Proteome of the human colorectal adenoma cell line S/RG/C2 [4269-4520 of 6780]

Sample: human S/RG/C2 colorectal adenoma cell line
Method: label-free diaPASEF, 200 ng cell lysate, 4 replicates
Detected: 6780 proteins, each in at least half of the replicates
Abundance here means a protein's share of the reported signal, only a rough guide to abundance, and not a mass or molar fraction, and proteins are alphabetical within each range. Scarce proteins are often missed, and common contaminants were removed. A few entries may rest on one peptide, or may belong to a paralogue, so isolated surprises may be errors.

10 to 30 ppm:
Angio-associated migratory cell protein (AAMP) [Q13685]
L-aminoadipate-semialdehyde dehydrogenase-phosphopantetheinyl transferase (AASDHPPT) [Q9NRN7]
Prostatic acid phosphatase (ACP3) [P15309]
Serine/threonine-protein phosphatase 6 regulatory ankyrin repeat subunit A (ANKRD28) [O15084]
tRNA endonuclease ANKZF1 (ANKZF1) [Q9H8Y5]
Rho GTPase-activating protein 32 (ARHGAP32) [A7KAX9]
Rho guanine nucleotide exchange factor 3 (ARHGEF3) [Q9NR81]
Ankyrin repeat and SOCS box protein 15 (ASB15) [Q8WXK1]
ATP synthase mitochondrial F1 complex assembly factor 2 (ATPAF2) [Q8N5M1]
Axin-1 (AXIN1) [O15169]
B-cell lymphoma 3 protein (BCL3) [P20749]
Bromodomain-containing protein 2 (BRD2) [P25440]
Breast cancer metastasis-suppressor 1 (BRMS1) [Q9HCU9]
Seipin (BSCL2) [Q96G97]
Uncharacterized protein C1orf50 (C1orf50) [Q9BV19]
Uncharacterized protein C1orf53 (C1orf53) [Q5VUE5]
Coiled-coil domain-containing protein 22 (CCDC22) [O60826]
Tumor necrosis factor receptor superfamily member 5 (CD40) [P25942]
Cyclin-dependent kinase 9 (CDK9) [P50750]
Centrosomal protein 20 (CEP20) [Q96NB1]
Cilia- and flagella-associated protein 298 (CFAP298) [P57076]
Cystic fibrosis transmembrane conductance regulator (CFTR) [P13569]
Chromodomain-helicase-DNA-binding protein 1 (CHD1) [O14646]
Protein cholesin (CHLSN) [Q9BRJ6]
Coilin (COIL) [P38432]
COMM domain-containing protein 4 (COMMD4) [Q9H0A8]
CREB/ATF bZIP transcription factor (CREBZF) [Q9NS37]
Protein disulfide isomerase CRELD1 (CRELD1) [Q96HD1]
Casein kinase I isoform epsilon (CSNK1E) [P49674]
CUE domain-containing protein 2 (CUEDC2) [Q9H467]
Cytochrome b-245 light chain (CYBA) [P13498]
Cytochrome P450 2J2 (CYP2J2) [P51589]
Protein DDI1 homolog 2 (DDI2) [Q5TDH0]
Probable ATP-dependent RNA helicase DDX41 (DDX41) [Q9UJV9]
D-glutamate cyclase, mitochondrial (DGLUCY) [Q7Z3D6]
Dystrophin (DMD) [P11532]
DnaJ homolog subfamily B member 4 (DNAJB4) [Q9UDY4]
DnaJ homolog subfamily C member 12 (DNAJC12) [Q9UKB3]
DnaJ homolog subfamily C member 17 (DNAJC17) [Q9NVM6]
EF-hand calcium-binding domain-containing protein 5 (EFCAB5) [A4FU69]
Eukaryotic translation initiation factor 2D (EIF2D) [P41214]
Eukaryotic initiation factor 4A-II (EIF4A2) [Q14240]
EARP and GARP complex-interacting protein 1 (EIPR1) [Q53HC9]
Exocyst complex component 1 (EXOC1) [Q9NV70]
Exocyst complex component 2 (EXOC2) [Q96KP1]
Exocyst complex component 5 (EXOC5) [O00471]
Exocyst complex component 6 (EXOC6) [Q8TAG9]
Exocyst complex component 6B (EXOC6B) [Q9Y2D4]
Protein FAM13A (FAM13A) [O94988]
Myelin-associated neurite-outgrowth inhibitor (FAM168B) [A1KXE4]
rRNA-processing protein FCF1 homolog (FCF1) [Q9Y324]
FHF complex subunit HOOK-interacting protein 1B (FHIP1B) [Q8N612]
Bis(5'-adenosyl)-triphosphatase (FHIT) [P49789]
Peptidyl-prolyl cis-trans isomerase FKBP7 (FKBP7) [Q9Y680]
Protein c-Fos (FOS) [P01100]
FAD-dependent oxidoreductase domain-containing protein 1 (FOXRED1) [Q96CU9]
Gamma-aminobutyric acid receptor-associated protein (GABARAP) [O95166]
Gamma-aminobutyric acid receptor-associated protein-like 2 (GABARAPL2) [P60520]
Growth arrest-specific protein 6 (GAS6) [Q14393]
Gem-associated protein 7 (GEMIN7) [Q9H840]
Glucocorticoid modulatory element-binding protein 2 (GMEB2) [Q9UKD1]
Golgi SNAP receptor complex member 2 (GOSR2) [O14653]
General transcription factor 3C polypeptide 5 (GTF3C5) [Q9Y5Q8]
GTP-binding protein 4 (GTPBP4) [Q9BZE4]
Glucoside xylosyltransferase 1 (GXYLT1) [Q4G148]
Homocysteine-responsive endoplasmic reticulum-resident ubiquitin-like domain member 1 protein (HERPUD1) [Q15011]
Hexokinase-2 (HK2) [P52789]
Heme oxygenase 1 (HMOX1) [P09601]
Heterogeneous nuclear ribonucleoprotein L-like (HNRNPLL) [Q8WVV9]
Heparanase (HPSE) [Q9Y251]
Heat shock 70 kDa protein 14 (HSPA14) [Q0VDF9]
Serine protease HTRA2, mitochondrial (HTRA2) [O43464]
Immediate early response 3-interacting protein 1 (IER3IP1) [Q9Y5U9]
Intraflagellar transport protein 20 homolog (IFT20) [Q8IY31]
Protein inscuteable homolog (INSC) [Q1MX18]
Importin-9 (IPO9) [Q96P70]
IQ motif and ankyrin repeat domain-containing protein 1 (IQANK1) [A8MXQ7]
Ras GTPase-activating-like protein IQGAP3 (IQGAP3) [Q86VI3]
Iron-responsive element-binding protein 2 (IREB2) [P48200]
KN motif and ankyrin repeat domain-containing protein 4 (KANK4) [Q5T7N3]
KH homology domain-containing protein 4 (KHDC4) [Q7Z7F0]
Kinesin-like protein KIF2A (KIF2A) [O00139]
Importin subunit alpha-8 (KPNA7) [A9QM74]
Keratinocyte-associated protein 3 (KRTCAP3) [Q53RY4]
Kynurenine--oxoglutarate transaminase 3 (KYAT3) [Q6YP21]
La-related protein 4 (LARP4) [Q71RC2]
Inner nuclear membrane protein Man1 (LEMD3) [Q9Y2U8]
Leukocyte receptor cluster member 1 (LENG1) [Q96BZ8]
Beta-1,3-N-acetylglucosaminyltransferase lunatic fringe (LFNG) [Q8NES3]
Galectin-2 (LGALS2) [P05162]
LIM and calponin homology domains-containing protein 1 (LIMCH1) [Q9UPQ0]
Protein lin-52 homolog (LIN52) [Q52LA3]
Protein LLP homolog (LLPH) [Q9BRT6]
Lysophosphatidylcholine acyltransferase 1 (LPCAT1) [Q8NF37]
Low-density lipoprotein receptor-related protein 10 (LRP10) [Q7Z4F1]
LysM and putative peptidoglycan-binding domain-containing protein 1 (LYSMD1) [Q96S90]
Core histone macro-H2A.2 (MACROH2A2) [Q9P0M6]
Microtubule-associated protein 1 light chain 3 beta 2 (MAP1LC3B2/MAP1LC3B) [A6NCE7]
MTOR-associated protein MEAK7 (MEAK7) [Q6P9B6]
Methyl-CpG-binding protein 2 (MECP2) [P51608]
Melanotransferrin (MELTF) [P08582]
Mesoderm-specific transcript homolog protein (MEST) [Q5EB52]
Monoglyceride lipase (MGLL) [Q99685]
Max-binding protein MNT (MNT) [Q99583]
Motor neuron and pancreas homeobox protein 1 (MNX1) [P50219]
Molybdenum cofactor sulfurase (MOCOS) [Q96EN8]
Mortality factor 4-like protein 2 (MORF4L2) [Q15014]
Mannose-6-phosphate isomerase (MPI) [P34949]
55 kDa erythrocyte membrane protein (MPP1) [Q00013]
Large ribosomal subunit protein mL51 (MRPL51) [Q4U2R6]
Myotubularin (MTM1) [Q13496]
N-alpha-acetyltransferase 20 (NAA20) [P61599]
H/ACA ribonucleoprotein complex non-core subunit NAF1 (NAF1) [Q96HR8]
Condensin complex subunit 1 (NCAPD2) [Q15021]
Serine/threonine-protein kinase Nek3 (NEK3) [P51956]
Nuclear factor of activated T-cells, cytoplasmic 2 (NFATC2) [Q13469]
Transcriptional repressor NF-X1 (NFX1) [Q12986]
Nuclear transcription factor Y subunit alpha (NFYA) [P23511]
NIF3-like protein 1 (NIF3L1) [Q9GZT8]
Nucleoside diphosphate kinase 6 (NME6) [O75414]
Carboxyl-terminal PDZ ligand of neuronal nitric oxide synthase protein (NOS1AP) [O75052]
Neural proliferation differentiation and control protein 1 (NPDC1) [Q9NQX5]
Nuclear receptor subfamily 2 group F member 6 (NR2F6) [P10588]
Non-structural maintenance of chromosomes element 4 homolog A (NSMCE4A) [Q9NXX6]
Cytosolic purine 5'-nucleotidase (NT5C2) [P49902]
Iron-sulfur cluster transfer protein NUBPL (NUBPL) [Q8TB37]
Oxidized purine nucleoside triphosphate hydrolase (NUDT1) [P36639]
Acyl-coenzyme A diphosphatase NUDT19 (NUDT19) [A8MXV4]
Inositol polyphosphate 5-phosphatase OCRL (OCRL) [Q01968]
Optineurin (OPTN) [Q96CV9]
Serine/threonine-protein kinase PAK 4 (PAK4) [O96013]
Peptidyl-glycine alpha-amidating monooxygenase (PAM) [P19021]
Poly(A)-specific ribonuclease PARN (PARN) [O95453]
Programmed cell death protein 2-like (PDCD2L) [Q9BRP1]
[Pyruvate dehydrogenase (acetyl-transferring)] kinase isozyme 1, mitochondrial (PDK1) [Q15118]
Chronophin (PDXP) [Q96GD0]
PDZ domain-containing protein 8 (PDZD8) [Q8NEN9]
Peroxisomal targeting signal 1 receptor (PEX5) [P50542]
Phosphoacetylglucosamine mutase (PGM3) [O95394]
Polyhomeotic-like protein 3 (PHC3) [Q8NDX5]
Phosphoinositide 3-kinase regulatory subunit 4 (PIK3R4) [Q99570]
Phosphatidylinositol 5-phosphate 4-kinase type-2 gamma (PIP4K2C) [Q8TBX8]
Phosphatidylinositol transfer protein alpha isoform (PITPNA) [Q00169]
Lysosomal phospholipase A and acyltransferase (PLA2G15) [Q8NCC3]
1-phosphatidylinositol 4,5-bisphosphate phosphodiesterase beta-4 (PLCB4) [Q15147]
Pleckstrin-2 (PLEK2) [Q9NYT0]
Procollagen-lysine,2-oxoglutarate 5-dioxygenase 1 (PLOD1) [Q02809]
Pleiotropic regulator 1 (PLRG1) [O43660]
Phospholipid scramblase 3 (PLSCR3) [Q9NRY6]
Polymerase delta-interacting protein 3 (POLDIP3) [Q9BY77]
DNA-directed RNA polymerase II subunit RPB3 (POLR2C) [P19387]
Ribonuclease P protein subunit p29 (POP4) [O95707]
Ribonuclease P protein subunit p20 (POP7) [O75817]
Phostensin (PPP1R18) [Q6NYC8]
Serine/threonine-protein phosphatase 2A 65 kDa regulatory subunit A beta isoform (PPP2R1B) [P30154]
cAMP-dependent protein kinase catalytic subunit alpha (PRKACA) [P17612]
Proline and serine-rich protein 1 (PROSER1) [Q86XN7]
Proline and serine-rich protein 3 (PROSER3) [Q2NL68]
Proteasome assembly chaperone 3 (PSMG3) [Q9BT73]
Prostaglandin reductase 2 (PTGR2) [Q8N8N7]
Tyrosine-protein phosphatase non-receptor type 3 (PTPN3) [P26045]
Glutaminyl-peptide cyclotransferase-like protein (QPCTL) [Q9NXS2]
R3H domain-containing protein 1 (R3HDM1) [Q15032]
Ras-related protein Rab-13 (RAB13) [P51153]
Ras-related protein Rab-27B (RAB27B) [O00194]
Geranylgeranyl transferase type-2 subunit beta (RABGGTB) [P53611]
Putative ribosome-binding factor A, mitochondrial (RBFA) [Q8N0V3]
RNA binding protein fox-1 homolog 2 (RBFOX2) [O43251]
Rabenosyn-5 (RBSN) [Q9H1K0]
Rhophilin-2 (RHPN2) [Q8IUC4]
RILP-like protein 1 (RILPL1) [Q5EBL4]
RecQ-mediated genome instability protein 2 (RMI2) [Q96E14]
Ribosomal protein S6 kinase alpha-4 (RPS6KA4) [O75676]
Myotubularin-related protein 5 (SBF1) [O95248]
Secretory carrier-associated membrane protein 1 (SCAMP1) [O15126]
Serine dehydratase-like (SDSL) [Q96GA7]
Signal peptidase complex catalytic subunit SEC11C (SEC11C) [Q9BY50]
Septin-10 (SEPTIN10) [Q9P0V9]
Actin-histidine N-methyltransferase (SETD3) [Q86TU7]
Histone-lysine N-methyltransferase SETD7 (SETD7) [Q8WTS6]
NAD-dependent protein deacetylase sirtuin-2 (SIRT2) [Q8IXJ6]
Spindle and kinetochore-associated protein 3 (SKA3) [Q8IX90]
Mitochondrial outer membrane protein SLC25A46 (SLC25A46) [Q96AG3]
Metal cation symporter ZIP14 (SLC39A14) [Q15043]
Sodium- and chloride-dependent creatine transporter 1 (SLC6A8) [P48029]
Ribosome biogenesis protein SLX9 homolog (SLX9) [Q9NSI2]
Essential MCU regulator, mitochondrial (SMDT1) [Q9H4I9]
Small integral membrane protein 24 (SMIM24) [O75264]
WD40 repeat-containing protein SMU1 (SMU1) [Q2TAY7]
Sorting nexin-7 (SNX7) [Q9UNH6]
Extracellular superoxide dismutase [Cu-Zn] (SOD3) [P08294]
Ankyrin repeat domain-containing protein SOWAHC (SOWAHC) [Q53LP3]
SPARC (SPARC) [P09486]
Spermatogenesis-associated protein 33 (SPATA33) [Q96N06]
Kinetochore protein Spc24 (SPC24) [Q8NBT2]
28S rRNA (uridine-N(3))-methyltransferase (SPOUT1) [Q5T280]
Sprouty-related, EVH1 domain-containing protein 1 (SPRED1) [Q7Z699]
Protein sprouty homolog 2 (SPRY2) [O43597]
Protein phosphatase Slingshot homolog 3 (SSH3) [Q8TE77]
CMP-N-acetylneuraminate-beta-galactosamide-alpha-2,3-sialyltransferase 2 (ST3GAL2) [Q16842]
STARD3 N-terminal-like protein (STARD3NL) [O95772]
Signal transducer and activator of transcription 5B (STAT5B) [P51692]
Signal transducer and activator of transcription 6 (STAT6) [P42226]
Serine/threonine-protein kinase 16 (STK16) [O75716]
Small ubiquitin-related modifier 3 (SUMO3) [P55854]
Symplekin (SYMPK) [Q92797]
Transcription initiation factor TFIID subunit 4 (TAF4) [O00268]
TBC1 domain family member 10A (TBC1D10A) [Q9BXI6]
Transcription elongation factor A protein-like 1 (TCEAL1) [Q15170]
Tyrosyl-DNA phosphodiesterase 2 (TDP2) [O95551]
Transcription factor E3 (TFE3) [P19532]
Tuftelin-interacting protein 11 (TFIP11) [Q9UBB9]
Protransforming growth factor alpha (TGFA) [P01135]
Mitochondrial import inner membrane translocase subunit Tim21 (TIMM21) [Q9BVV7]
Mitochondrial import inner membrane translocase subunit Tim29 (TIMM29) [Q9BSF4]
Translation machinery-associated protein 16 (TMA16) [Q96EY4]
Transmembrane and coiled-coil domain protein 3 (TMCC3) [Q9ULS5]
Transmembrane protein 171 (TMEM171) [Q8WVE6]
Transmembrane protein 62 (TMEM62) [Q0P6H9]
Thymosin beta-15A (TMSB15A/TMSB15B) [P0CG34]
Tumor necrosis factor receptor superfamily member 1A (TNFRSF1A) [P19438]
DNA topoisomerase 2-alpha (TOP2A) [P11388]
Quinone oxidoreductase PIG3 (TP53I3) [Q53FA7]
Metalloprotease TIKI2 (TRABD2B) [A6NFA1]
TRAF-type zinc finger domain-containing protein 1 (TRAFD1) [O14545]
Trafficking protein particle complex subunit 2-like protein (TRAPPC2L) [Q9UL33]
Transcription intermediary factor 1-alpha (TRIM24) [O15164]
E3 ubiquitin-protein ligase TRIP12 (TRIP12) [Q14669]
Activating signal cointegrator 1 (TRIP4) [Q15650]
TSC22 domain family protein 3 (TSC22D3) [Q99576]
Tsukushi (TSKU) [Q8WUA8]
Tetraspanin-14 (TSPAN14) [Q8NG11]
Thioredoxin reductase 1, cytoplasmic (TXNRD1) [Q16881]
Regulator of nonsense transcripts 2 (UPF2) [Q9HAU5]
Utrophin (UTRN) [P46939]
Vesicle-associated membrane protein 4 (VAMP4) [O75379]
Synaptic vesicle membrane protein VAT-1 homolog (VAT1) [Q99536]
Vacuolar protein sorting-associated protein 16 homolog (VPS16) [Q9H269]
Vacuolar protein sorting-associated protein 51 homolog (VPS51) [Q9UID3]
Vacuolar protein sorting-associated protein 52 homolog (VPS52) [Q8N1B4]
WASH complex subunit 2C (WASHC2C) [Q9Y4E1]
WW domain-binding protein 2 (WBP2) [Q969T9]
WD repeat-containing protein 11 (WDR11) [Q9BZH6]
WD repeat domain phosphoinositide-interacting protein 3 (WDR45B) [Q5MNZ6]
WD repeat-containing protein 48 (WDR48) [Q8TAF3]
Xylulose kinase (XYLB) [O75191]
YTH domain-containing family protein 3 (YTHDF3) [Q7Z739]
Protrudin (ZFYVE27) [Q5T4F4]
Zinc fingers and homeoboxes protein 2 (ZHX2) [Q9Y6X8]
Zinc finger protein 24 (ZNF24) [P17028]
Zinc finger protein 524 (ZNF524) [Q96C55]
Zinc finger protein 609 (ZNF609) [O15014]